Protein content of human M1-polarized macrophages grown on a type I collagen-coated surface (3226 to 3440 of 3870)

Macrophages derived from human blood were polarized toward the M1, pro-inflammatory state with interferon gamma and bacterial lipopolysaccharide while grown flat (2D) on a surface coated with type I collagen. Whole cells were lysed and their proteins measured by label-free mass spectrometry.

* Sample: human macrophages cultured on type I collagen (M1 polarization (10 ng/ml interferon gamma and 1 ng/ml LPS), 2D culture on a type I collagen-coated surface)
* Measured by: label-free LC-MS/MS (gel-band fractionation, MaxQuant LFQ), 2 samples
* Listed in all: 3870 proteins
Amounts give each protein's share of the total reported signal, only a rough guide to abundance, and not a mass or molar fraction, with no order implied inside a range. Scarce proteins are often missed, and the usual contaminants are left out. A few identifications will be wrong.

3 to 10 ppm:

* ABHD3
* ACYP1
* ADAM17
* ADGRE2
* ADI1
* AFDN
* AFM
* AGPAT1
* AKAP10
* AMFR
* AP5S1
* ARHGAP9
* ARHGEF11
* ARMH3
* ARPC1A
* ATG5
* ATPAF2
* Cytochrome c oxidase assembly factor 6 homolog (B4DM08)
* protein-glutamine gamma-glutamyltransferase (B4DQ50)
* BLOC1S3
* BNIP1
* C1R
* CACUL1
* CCL18
* CD302
* CELF1
* CHAMP1
* CHI3L1
* CHMP3
* CIB1
* CLASP1
* CLN8
* CNEP1R1
* CNOT10
* COG3
* CPNE2
* CPSF2
* CRNKL1
* CTTN
* CXorf38
* CYB5R4
* CYTH1
* DAPP1
* DCUN1D3
* DDX18
* DDX3Y
* DENND1A
* EIF2B5
* EIPR1
* EMG1
* EML3
* ETFDH
* EXOC1
* EXOSC1
* FAM210A
* FAM98A
* FAR1
* FCGR2C
* FEN1
* FLVCR2
* FMR1
* FUOM
* G3BP2
* GAB2
* GALC
* GEMIN5
* GET4
* GGA3
* GK2
* GNA15
* GPAA1
* HCCS
* HDDC2
* HDGFL2
* HDHD3
* HSD17B8
* HSPA13
* IGFLR1
* IK
* IPO8
* ITGAE
* IVD
* KIF2A
* LCMT1
* LPGAT1
* LRSAM1
* LTB4R
* MAP2K3
* MAP3K7
* MARK3
* MBNL1
* MED12
* MEN1
* MLYCD
* MMAB
* MMUT
* MRPL13
* MRPL19
* MRPL32
* MRPL48
* MRPL53
* MRPL9
* MRPS25
* MRPS30
* MRTO4
* MTIF2
* MTMR9
* NACC1
* NAXD
* NDUFA3
* NDUFAF3
* NDUFB6
* NEU1
* NHLRC2
* NHLRC3
* NIP7
* NUDCD1
* OAS1
* ODR4
* OGA
* OPTN
* OSBPL2
* OXR1
* PAPOLA/PAPOLB
* PARP12
* PATL1
* PDCD11
* PELP1
* PEX19
* PIEZO1
* PIK3C3
* PIP5K1C
* PLEC1
* PLEKHA2
* PLEKHM2
* POGLUT3
* PON1
* PPME1
* PRPF3
* PRRC1
* PTGR2
* PTPN2
* QPRT
* RAB20
* RABGEF1
* RAF1
* RALGAPB
* RAP2A
* RAPGEF1
* RBM17
* RHBDF2
* RHOT2
* RNASEH2A
* RNF170
* RPIA
* RTF1
* RUSF1
* S100A14
* SBF1
* SCARF1
* SCRIB
* SCRN2
* SELENOO
* SERINC1
* SHPK
* SIAE
* SIK3
* SLAMF7
* SLC15A4
* SLC1A4
* SLC20A2
* SLC25A12
* SLC37A2
* SLC43A2
* SLC46A1
* SLC66A3
* SLCO2B1
* SMG9
* SNX29
* SNX30
* SP1
* SP110
* SPTAN1
* SSH1
* SSH3
* STRN3
* STRN4
* TANGO2
* TBC1D10B
* TBC1D23
* TCF25
* TMEM104
* TMEM176B
* TMEM214
* TMEM68
* TMEM87A
* TMX4
* TNIP1
* TNKS1BP1
* TPK1
* TPRKB
* TRAPPC12
* TRPM2
* TSC1
* TXNDC11
* USP19
* WDFY3
* XAB2
* YIPF3
* YIPF6
* ZC3H11A
* ZCCHC8
* ZDHHC5
* ZFYVE1
* ZPR1